## 49D11.15 – Ethylene-responsive protein-like in Oryza sativa

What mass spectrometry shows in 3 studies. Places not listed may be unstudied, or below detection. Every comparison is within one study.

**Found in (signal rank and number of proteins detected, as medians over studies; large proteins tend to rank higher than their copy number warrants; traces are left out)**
- seedling  no. 1800 of 4200 (1 study)
- shoot (Oryza sativa with Rhizoctonia solani)  no. 3000 of 4300 (1 study)
- leaf  no. 5700 of 10000 (1 study)